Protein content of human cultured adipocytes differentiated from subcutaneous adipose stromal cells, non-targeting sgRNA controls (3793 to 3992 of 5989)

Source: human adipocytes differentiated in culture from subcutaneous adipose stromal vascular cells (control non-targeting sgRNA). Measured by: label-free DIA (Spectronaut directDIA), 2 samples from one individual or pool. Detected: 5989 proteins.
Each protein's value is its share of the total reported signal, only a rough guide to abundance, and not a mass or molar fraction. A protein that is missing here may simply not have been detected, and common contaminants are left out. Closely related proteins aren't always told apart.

symbol	protein id	protein name	share (ppm)
ZMIZ1	Q9ULJ6	Zinc finger MIZ domain-containing protein 1	23
METTL16	Q86W50	RNA N(6)-adenosine-methyltransferase METTL16	23
VPS8	Q8N3P4	Vacuolar protein sorting-associated protein 8 homolog	23
MAP1LC3A	Q9H492	Microtubule-associated protein 1 light chain 3 alpha	23
RAB31	Q13636	Ras-related protein Rab-31	23
MCOLN1	Q9GZU1	Mucolipin-1	23
SDC2	P34741	Syndecan-2	23
IFIT1	P09914	Antiviral innate immune response effector IFIT1	23
ABCD4	O14678	Lysosomal cobalamin transporter ABCD4	23
ALG3	Q92685	Dol-P-Man:Man(5)GlcNAc(2)-PP-Dol alpha-1,3-mannosyltransferase	23
THNSL1	Q8IYQ7	Threonine synthase-like 1	23
WDR44	Q5JSH3	WD repeat-containing protein 44	22
PPWD1	Q96BP3	Peptidylprolyl isomerase domain and WD repeat-containing protein 1	22
GTF3C5	Q9Y5Q8	General transcription factor 3C polypeptide 5	22
POLR3F	Q9H1D9	DNA-directed RNA polymerase III subunit RPC6	22
ADAMTS12	P58397	A disintegrin and metalloproteinase with thrombospondin motifs 12	22
SLC30A7	Q8NEW0	Zinc transporter 7	22
TNFRSF10B	O14763	Tumor necrosis factor receptor superfamily member 10B	22
SMARCC1	Q92922	SWI/SNF complex subunit SMARCC1	22
STAM2	O75886	Signal transducing adapter molecule 2	22
VAMP4	O75379	Vesicle-associated membrane protein 4	22
IGFBP4	P22692	Insulin-like growth factor-binding protein 4	22
PNPLA8	Q9NP80	Calcium-independent phospholipase A2-gamma	22
ARHGAP35	Q9NRY4	Rho GTPase-activating protein 35	22
TOMM34	Q15785	Mitochondrial import receptor subunit TOM34	22
PARN	O95453	Poly(A)-specific ribonuclease PARN	22
SLC7A1	P30825	High affinity cationic amino acid transporter 1	22
OMA1	Q96E52	Metalloendopeptidase OMA1, mitochondrial	22
SNX7	Q9UNH6	Sorting nexin-7	22
TTC28	Q96AY4	Tetratricopeptide repeat protein 28	22
LAMTOR2	Q9Y2Q5	Ragulator complex protein LAMTOR2	22
MRPS22	P82650	Small ribosomal subunit protein mS22	22
LDLR	P01130	Low-density lipoprotein receptor	22
LXN	Q9BS40	Latexin	22
LTN1	O94822	E3 ubiquitin-protein ligase listerin	22
CMTR1	Q8N1G2	Cap-specific mRNA (nucleoside-2'-O-)-methyltransferase 1	22
KRT7	P08729	Keratin, type II cytoskeletal 7	22
HAT1	O14929	Histone acetyltransferase type B catalytic subunit	22
RSL1D1	O76021	Ribosomal L1 domain-containing protein 1	22
MICU2	Q8IYU8	Calcium uptake protein 2, mitochondrial	22
NUP153	P49790	Nuclear pore complex protein Nup153	22
CTIF	O43310	CBP80/20-dependent translation initiation factor	22
DHX30	Q7L2E3	ATP-dependent RNA helicase DHX30	22
LGALSL	Q3ZCW2	Galectin-related protein	22
SLC12A6	Q9UHW9	Solute carrier family 12 member 6	22
MAD1L1	Q9Y6D9	Mitotic spindle assembly checkpoint protein MAD1	22
TARDBP	Q13148	TAR DNA-binding protein 43	22
GCAT	O75600	2-amino-3-ketobutyrate coenzyme A ligase, mitochondrial	22
TARS3	A2RTX5	Threonine--tRNA ligase 2, cytoplasmic	22
PDXP	Q96GD0	Chronophin	22
RGCC	Q9H4X1	Regulator of cell cycle RGCC	22
SART1	O43290	U4/U6.U5 tri-snRNP-associated protein 1	22
HERC4	Q5GLZ8	Probable E3 ubiquitin-protein ligase HERC4	22
SLC29A3	Q9BZD2	Equilibrative nucleoside transporter 3	22
UXT	Q9UBK9	Protein UXT	22
NFXL1	Q6ZNB6	NF-X1-type zinc finger protein NFXL1	22
DCAF13	Q9NV06	DDB1- and CUL4-associated factor 13	22
TNXB	A0A3B3ISX9	Isoform of P22105, Tenascin-X	22
NEDD4L	Q96PU5	E3 ubiquitin-protein ligase NEDD4-like	22
PDE3B	Q13370	cGMP-inhibited 3',5'-cyclic phosphodiesterase 3B	22
PHLDB2	Q86SQ0	Pleckstrin homology-like domain family B member 2	22
FKBP5	Q13451	Peptidyl-prolyl cis-trans isomerase FKBP5	22
MRPS31	Q92665	Small ribosomal subunit protein mS31	22
STXBP4	Q6ZWJ1	Syntaxin-binding protein 4	22
TNC	P24821	Tenascin	22
PLXDC1	Q8IUK5	Plexin domain-containing protein 1	22
PUM2	Q8TB72	Pumilio homolog 2	22
PPAT	Q06203	Amidophosphoribosyltransferase	22
AGPAT1	Q99943	1-acyl-sn-glycerol-3-phosphate acyltransferase alpha	22
POP7	O75817	Ribonuclease P protein subunit p20	22
NDUFA1	O15239	NADH dehydrogenase [ubiquinone] 1 alpha subcomplex subunit 1	22
MAOB	P27338	Amine oxidase [flavin-containing] B	22
CPSF3	Q9UKF6	Cleavage and polyadenylation specificity factor subunit 3	22
G3BP2	Q9UN86	Ras GTPase-activating protein-binding protein 2	22
GGT5	P36269	Glutathione hydrolase 5 proenzyme	22
EXOSC4	Q9NPD3	Exosome complex component RRP41	22
CNRIP1	Q96F85	CB1 cannabinoid receptor-interacting protein 1	22
SCARB1	Q8WTV0	Scavenger receptor class B member 1	22
APP	P05067	Amyloid-beta precursor protein	22
BTN2A1	Q7KYR7	Butyrophilin subfamily 2 member A1	22
MAP3K20	Q9NYL2	Mitogen-activated protein kinase kinase kinase 20	22
MRPS25	P82663	Small ribosomal subunit protein mS25	22
PHYKPL	Q8IUZ5	5-phosphohydroxy-L-lysine phospho-lyase	22
DOK1	Q99704	Docking protein 1	22
ARHGEF40	Q8TER5	Rho guanine nucleotide exchange factor 40	22
ANGEL2	Q5VTE6	Protein angel homolog 2	22
PDLIM2	Q96JY6	PDZ and LIM domain protein 2	21
SPATA20	Q8TB22	Spermatogenesis-associated protein 20	21
SLC4A1AP	Q9BWU0	Kanadaptin	21
MRPL21	Q7Z2W9	Large ribosomal subunit protein bL21m	21
ATP11A	P98196	Phospholipid-transporting ATPase IH	21
FXR1	P51114	RNA-binding protein FXR1	21
RAB43	Q86YS6	Ras-related protein Rab-43	21
NUCKS1	Q9H1E3	Nuclear ubiquitous casein and cyclin-dependent kinase substrate 1	21
TTYH3	Q9C0H2	Protein tweety homolog 3	21
EXOSC6	Q5RKV6	Exosome complex component MTR3	21
GNAQ	P50148	Guanine nucleotide-binding protein G(q) subunit alpha	21
CASP8	Q14790	Caspase-8	21
ZFYVE16	Q7Z3T8	Zinc finger FYVE domain-containing protein 16	21
NUDT8	Q8WV74	Mitochondrial coenzyme A diphosphatase NUDT8	21
SRPK2	P78362	SRSF protein kinase 2	21
SLC39A10	Q9ULF5	Zinc transporter ZIP10	21
QTRT1	Q9BXR0	Queuine tRNA-ribosyltransferase catalytic subunit 1	21
RPRD2	Q5VT52	Regulation of nuclear pre-mRNA domain-containing protein 2	21
NISCH	Q9Y2I1	Nischarin	21
MYCBP2	O75592	E3 ubiquitin-protein ligase MYCBP2	21
ARHGAP24	Q8N264	Rho GTPase-activating protein 24	21
SEC62	Q99442	Translocation protein SEC62	21
MTMR1	Q13613	Phosphatidylinositol-3-phosphate phosphatase MTMR1	21
DDX10	Q13206	Probable ATP-dependent RNA helicase DDX10	21
F11R	Q9Y624	Junctional adhesion molecule A	21
TAX1BP1	Q86VP1	Tax1-binding protein 1	21
WDR45	Q9Y484	WD repeat domain phosphoinositide-interacting protein 4	21
CDK11B	P21127	Cyclin-dependent kinase 11B	21
RAB30	Q15771	Ras-related protein Rab-30	21
KIDINS220	Q9ULH0	Kinase D-interacting substrate of 220 kDa	21
DCTN5	Q9BTE1	Dynactin subunit 5	21
CDH2	P19022	Cadherin-2	21
APLP2	Q06481	Amyloid beta precursor like protein 2	21
MAPKAPK3	Q16644	MAP kinase-activated protein kinase 3	21
CPEB4	Q17RY0	Cytoplasmic polyadenylation element-binding protein 4	21
MLST8	Q9BVC4	Target of rapamycin complex subunit LST8	21
ABHD6	Q9BV23	Monoacylglycerol lipase ABHD6	21
DPH5	Q9H2P9	Diphthine methyl ester synthase	21
SHOC2	Q9UQ13	Leucine-rich repeat protein SHOC-2	21
TUBGCP6	Q96RT7	Gamma-tubulin complex component 6	21
PLD2	O14939	Phospholipase D2	21
TCOF1	Q13428	Treacle protein	21
RAB4B	P61018	Ras-related protein Rab-4B	21
STAG1	Q8WVM7	Cohesin subunit SA-1	21
TRAPPC13	A5PLN9	Trafficking protein particle complex subunit 13	21
ARHGEF11	O15085	Rho guanine nucleotide exchange factor 11	21
HYAL2	Q12891	Hyaluronidase-2	21
BSDC1	Q9NW68	BSD domain-containing protein 1	21
GCSH	P23434	Glycine cleavage system H protein, mitochondrial	21
ABI2	Q9NYB9	Abl interactor 2	21
MTG1	Q9BT17	Mitochondrial ribosome-associated GTPase 1	21
PTER	Q96BW5	N-acetyltaurine hydrolase	21
TMOD2	Q9NZR1	Tropomodulin-2	21
PRMT1	Q99873	Protein arginine N-methyltransferase 1	21
MED27	Q6P2C8	Mediator of RNA polymerase II transcription subunit 27	21
TIMM13	Q9Y5L4	Mitochondrial import inner membrane translocase subunit Tim13	21
CEP170B	Q9Y4F5	Centrosomal protein of 170 kDa protein B	21
EOGT	Q5NDL2	EGF domain-specific O-linked N-acetylglucosamine transferase	21
SRGAP1	Q7Z6B7	SLIT-ROBO Rho GTPase-activating protein 1	21
ELMO2	Q96JJ3	Engulfment and cell motility protein 2	21
ARFGAP3	Q9NP61	ADP-ribosylation factor GTPase-activating protein 3	21
ZPR1	O75312	Zinc finger protein ZPR1	21
VMP1	Q96GC9	Vacuole membrane protein 1	21
RUFY3	Q7L099	Protein RUFY3	21
RCC1L	Q96I51	RCC1-like G exchanging factor-like protein	21
IRF9	Q00978	Interferon regulatory factor 9	21
RTN2	O75298	Reticulon-2	21
UBAP2L	F8W726	Isoform of Q14157, UBA domain-containing protein	21
EIF2B4	Q9UI10	Translation initiation factor eIF2B subunit delta	21
FBXL18	Q96ME1	F-box/LRR-repeat protein 18	21
BLOC1S4	Q9NUP1	Biogenesis of lysosome-related organelles complex 1 subunit 4	21
DICER1	Q9UPY3	Endoribonuclease Dicer	21
RBPMS	Q93062	RNA-binding protein with multiple splicing	21
ECHDC3	Q96DC8	Enoyl-CoA hydratase domain-containing protein 3, mitochondrial	21
TRAF3IP2	O43734	E3 ubiquitin ligase TRAF3IP2	21
SMARCA2	P51531	SWI/SNF-related matrix-associated actin-dependent regulator of chromatin subfamily A member 2	21
UFM1	P61960	Ubiquitin-fold modifier 1	21
DNAJB2	P25686	DnaJ homolog subfamily B member 2	21
AKR1C1	Q04828	Aldo-keto reductase family 1 member C1	21
ZNF148	Q9UQR1	Zinc finger protein 148	21
ANKRD28	O15084	Serine/threonine-protein phosphatase 6 regulatory ankyrin repeat subunit A	21
RRP1	P56182	Ribosomal RNA processing protein 1 homolog A	21
SEC14L2	O76054	SEC14-like protein 2	21
NAV1	Q8NEY1	Neuron navigator 1	21
IFIT3	O14879	Interferon-induced protein with tetratricopeptide repeats 3	21
PRXL2B	Q8TBF2	Prostamide/prostaglandin F synthase	21
CSTF2T	Q9H0L4	Cleavage stimulation factor subunit 2 tau variant	21
AP5Z1	O43299	AP-5 complex subunit zeta-1	21
SLMAP	Q14BN4	Sarcolemmal membrane-associated protein	21
PRORP	O15091	Mitochondrial ribonuclease P catalytic subunit	21
LRP5	O75197	Low-density lipoprotein receptor-related protein 5	21
RIOK2	Q9BVS4	Serine/threonine-protein kinase RIO2	20
TCEAL3	Q969E4	Transcription elongation factor A protein-like 3	20
TYSND1	Q2T9J0	Peroxisomal leader peptide-processing protease	20
SPNS1	Q9H2V7	Protein spinster homolog 1	20
SPIRE1	Q08AE8	Protein spire homolog 1	20
IFT25	Q9Y547	Intraflagellar transport protein 25 homolog	20
RBM24/RBM38	Q9BX46	RNA-binding protein 24	20
YTHDF1	Q9BYJ9	YTH domain-containing family protein 1	20
PRPF31	Q8WWY3	U4/U6 small nuclear ribonucleoprotein Prp31	20
SNX29	Q8TEQ0	Sorting nexin-29	20
PTAR1	Q7Z6K3	Protein prenyltransferase alpha subunit repeat-containing protein 1	20
C8orf82	Q6P1X6	UPF0598 protein C8orf82	20
PRICKLE2	Q7Z3G6	Prickle-like protein 2	20
UTP6	Q9NYH9	U3 small nucleolar RNA-associated protein 6 homolog	20
TCEAL4	Q96EI5	Transcription elongation factor A protein-like 4	20
ECE1	P42892	Endothelin-converting enzyme 1	20
ENPP1	P22413	Ectonucleotide pyrophosphatase/phosphodiesterase family member 1	20
BPTF	Q12830	Nucleosome-remodeling factor subunit BPTF	20
P2RX4	Q99571	P2X purinoceptor 4	20
NRBP2	Q9NSY0	Nuclear receptor-binding protein 2	20
MRPL10	Q7Z7H8	Large ribosomal subunit protein uL10m	20
PLXNA3	P51805	Plexin-A3	20
PLCD3	Q8N3E9	1-phosphatidylinositol 4,5-bisphosphate phosphodiesterase delta-3	20